Title: Mid1, E3 ubiquitin-protein ligase Midline-1, Rattus norvegicus

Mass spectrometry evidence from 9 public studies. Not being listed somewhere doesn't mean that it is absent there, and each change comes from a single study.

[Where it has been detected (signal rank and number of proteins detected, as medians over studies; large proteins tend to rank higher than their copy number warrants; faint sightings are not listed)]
  bone marrow mesenchymal stromal cells: rank 2300 of 7300 (1 study)
  INS-1 cells: rank 2600 of 5000 (1 study)
  prostate: rank 2300 of 3900 (1 study)
  neurointermediate lobe of pituitary: rank 4600 of 7300 (2 studies, 4300 to 4900)

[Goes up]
  1 day of differentiation vs undifferentiated myoblasts, in membrane-enriched fraction of rat L6 myoblast cell line differentiated into myotubes: 1.4x (n=3)
  3 days of differentiation vs undifferentiated myoblasts, in membrane-enriched fraction of rat L6 myoblast cell line differentiated into myotubes: 1.3x (n=3)
  Tbx18 transduction vs GFP transduction, in neonatal rat ventricular myocytes in culture: 1.4x (n=5)

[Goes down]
  3D spheroid culture vs 2D monolayer culture, in primary cells from DMBA-induced mammary tumours of female Wistar rats, expanded in culture: 2.1x (n=5)

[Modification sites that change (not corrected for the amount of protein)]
  S92 phosphorylation (P82458): hyperosmotic stress vs untreated, in differentiated rat L6 myotubes: 8.7x lower (n=3)
  S96 phosphorylation (P82458): hyperosmotic stress vs untreated, in differentiated rat L6 myotubes: 8.7x lower (n=3)
  T78 phosphorylation (P82458): aripiprazole vs untreated, in differentiated rat L6 myotubes: quantified only in aripiprazole (n=4)